## cox-6 – Cytochrome c oxidase subunit 6, mitochondrial, Neurospora crassa

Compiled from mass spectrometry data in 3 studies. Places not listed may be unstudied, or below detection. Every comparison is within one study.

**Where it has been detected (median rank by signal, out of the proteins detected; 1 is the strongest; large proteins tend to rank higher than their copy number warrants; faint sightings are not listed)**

cultured cells — no. 380 of 3200 (2 studies, 210 to 540)
mycelium — no. 1400 of 3600 (1 study)
conidia — no. 1600 of 3600 (1 study)